Proteasome subunit beta type-2-B (PBD2), Arabidopsis thaliana [O24633]

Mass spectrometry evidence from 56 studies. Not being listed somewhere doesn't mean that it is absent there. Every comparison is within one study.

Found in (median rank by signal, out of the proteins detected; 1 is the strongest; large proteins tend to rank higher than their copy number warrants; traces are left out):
- cultured cells	no. 300 of 4700 (2 studies, 270 to 330)
- seed	no. 430 of 4600 (2 studies, 360 to 500)
- dry seed	no. 400 of 2800 (1 study)
- root	no. 620 of 5700 (6 studies, 340 to 1100)
- embryo	no. 400 of 1900 (1 study)
- cell suspension culture	no. 770 of 4800 (1 study)
- leaf trichomes	no. 350 of 940 (1 study)
- rosette	no. 790 of 3800 (3 studies, 510 to 1400)
- whole plant	no. 990 of 4600 (5 studies, 560 to 3600)
- shoot	no. 1000 of 4400 (5 studies, 740 to 1700)
- seedling	no. 950 of 3800 (17 studies, middle half 750 to 1400)
- leaf epidermis	no. 960 of 3700 (1 study)
- leaf epidermis (Arabidopsis thaliana with Fusarium graminearum)	no. 1000 of 3600 (1 study)
- seedling (Arabidopsis thaliana with Actinacidiphila bryophytorum)	no. 960 of 2400 (1 study)
- leaf	no. 1100 of 3000 (9 studies, middle half 990 to 1700)
- seedling (Arabidopsis thaliana with Actinacidiphila cocklensis)	no. 1100 of 2400 (1 study)
- mature pollen	no. 1700 of 3700 (1 study)

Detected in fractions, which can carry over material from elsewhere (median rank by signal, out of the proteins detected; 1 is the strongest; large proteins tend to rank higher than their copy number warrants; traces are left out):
- seed, monosomes	no. 650 of 6300 (1 study)
- hypocotyl, cytosol	no. 460 of 2900 (1 study)
- leaf apoplast, apoplastic fluid	no. 370 of 1800 (1 study)
- cell suspension culture, soluble fraction	no. 780 of 6000 (1 study)
- leaf apoplast, apoplastic fluid (Arabidopsis thaliana with Albugo laibachii)	no. 480 of 2000 (1 study)
- leaf apoplast, apoplastic fluid (Arabidopsis thaliana with Albugo candida)	no. 490 of 2000 (1 study)
- seed, polysomes	no. 870 of 6400 (1 study)
- leaf, cell wall	no. 520 of 2300 (1 study)

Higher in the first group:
- seeds of Arabidopsis thaliana accession Cvi-0 vs seeds of Arabidopsis thaliana accession Col-0 | Cvi-0 vs Col-0, imbibed seeds, monosomal fraction | 2.1-fold (n=3)
- seeds of Arabidopsis thaliana accession Cvi-0 vs seeds of Arabidopsis thaliana accession Col-0 | Cvi-0 vs Col-0, imbibed seeds, polysomal fraction | 2-fold (n=3)
- seedlings of Arabidopsis thaliana Col-0 | gun1-101 clpc1 double mutant (20 days) vs wild type (11 days) | 1.8-fold (n=3)
- rof1 rof2 double mutant Arabidopsis thaliana seedlings vs wild-type Arabidopsis thaliana seedlings | rof1 rof2 double mutant vs wild type, both at 22 °C | 1.5-fold (n=3)
- Arabidopsis thaliana plants | nitrogen starvation vs control with nitrogen, in atg5 knockout | 1.5-fold (n=4)
- Arabidopsis thaliana plants | nitrogen starvation vs control with nitrogen, in atg7 knockout | 1.6-fold (n=4)
- Arabidopsis thaliana plants | nitrogen starvation vs control with nitrogen, in atg8 nine-gene mutant | 1.5-fold (n=4)

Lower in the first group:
- rosettes of Arabidopsis thaliana plants | rve4/6/8 mutant vs wild type, both at ZT12 | 1.7-fold (n=4)
- whole seedlings of Arabidopsis thaliana Col-0 grown 3 days in the dark | 24 h white light vs 0 h (etiolated) | 1.6-fold (n=3)
- whole seedlings of Arabidopsis thaliana Col-0 grown 3 days in the dark | 72 h white light vs 0 h (etiolated) | 1.8-fold (n=3)
- whole seedlings of Arabidopsis thaliana Col-0 grown 3 days in the dark | 96 h white light vs 0 h (etiolated) | 1.8-fold (n=3)

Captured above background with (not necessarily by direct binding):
- affinity purifications from Arabidopsis thaliana seedlings | PAG1 pull-down vs untagged Col-0 control, both without ATP | 760-fold (n=3)
- affinity purifications from Arabidopsis thaliana seedlings | RPT4a pull-down vs untagged Col-0 control, both without ATP | 56-fold (n=3)
- affinity purifications from Arabidopsis thaliana seedlings | RPT4b pull-down vs untagged Col-0 control, both without ATP | 33-fold (n=3)
- affinity purifications from Arabidopsis thaliana seedlings | PAG1 pull-down vs untagged Col-0 control, both with ATP | 170-fold (n=3)
- affinity purifications from Arabidopsis thaliana seedlings | RPT4a pull-down vs untagged Col-0 control, both with ATP | 110-fold (n=3)
- anti-HA immunoprecipitates from Arabidopsis thaliana seedlings | 3HA-FBW2 pull-down vs Col-0 control | quantified only in FBW2 bait (n=4)
- anti-HA immunoprecipitates from Arabidopsis thaliana seedlings | 3HA-FBW2 pull-down in ago1-27 mutant vs Col-0 control | quantified only in FBW2 in ago1-27 (n=4)
- anti-GFP pull-downs from 7-day-old Arabidopsis thaliana seedlings expressing AP-3β-GFP vs anti-GFP pull-downs from 7-day-old Arabidopsis thaliana seedlings expressing GFP | AP-3β-GFP pull-down vs GFP alone | quantified only in AP-3β-GFP (n=2)